## Vitis vinifera VIT_17s0000g05800 (Aldehyde dehydrogenase domain-containing protein) [D7SIE8]

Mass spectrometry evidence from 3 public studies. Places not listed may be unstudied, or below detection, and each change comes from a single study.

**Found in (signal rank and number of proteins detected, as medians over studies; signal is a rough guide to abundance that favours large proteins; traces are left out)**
• berry skin (Vitis vinifera with Vitis labrusca)  #250 of 820 (1 study)
• berry skin  #320 of 1000 (1 study)
• berry skin (Vitis vinifera with Vitis berlandieri with Vitis riparia)  #340 of 1000 (1 study)
• leaf (Vitis vinifera with Grapevine red blotch virus)  #1000 of 3000 (1 study)
• leaf  #1100 of 2900 (1 study)
• young leaf  #1100 of 2400 (1 study)
• young leaf (Vitis vinifera with Grapevine red blotch virus)  #1100 of 2400 (1 study)
• leaf petiole (Vitis vinifera with Grapevine red blotch virus)  #2000 of 4000 (1 study)
• leaf petiole  #2500 of 3900 (1 study)

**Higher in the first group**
• post-veraison vs pre-veraison [berry mesocarp of Niagara Rosada grapevine]: 1.7x (n=3)